# Ldb1 (LIM domain binding 1), Rattus norvegicus [A0A0G2JVQ2]

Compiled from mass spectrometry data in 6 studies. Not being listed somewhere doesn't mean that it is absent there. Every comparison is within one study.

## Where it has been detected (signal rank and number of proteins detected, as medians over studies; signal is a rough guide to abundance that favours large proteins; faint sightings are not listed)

- thymus [rank 1400 of 3800 (1 study)]
- heart primordium [rank 2100 of 7200 (1 study)]
- cultured neuronal cells [rank 2100 of 6300 (1 study)]
- primitive heart tube [rank 3000 of 7100 (1 study)]
- INS-1E cells [rank 4500 of 10000 (1 study)]
- INS-1 cells [rank 3500 of 5000 (1 study)]
- neurointermediate lobe of pituitary [rank 4800 of 7800 (1 study)]

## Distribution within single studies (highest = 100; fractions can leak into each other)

- fractions of INS-1E cells: membranes 100, nucleus 87, whole 49, cytoplasm 31

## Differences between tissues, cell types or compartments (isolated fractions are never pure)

- Rattus norvegicus INS-1E cells; cytoplasm vs total lysate: 1.9-fold lower (n=3)
- Rattus norvegicus INS-1E cells; membrane fraction vs total lysate: 1.7-fold higher (n=3)
- Rattus norvegicus INS-1E cells; nucleus vs total lysate: 1.7-fold higher (n=3)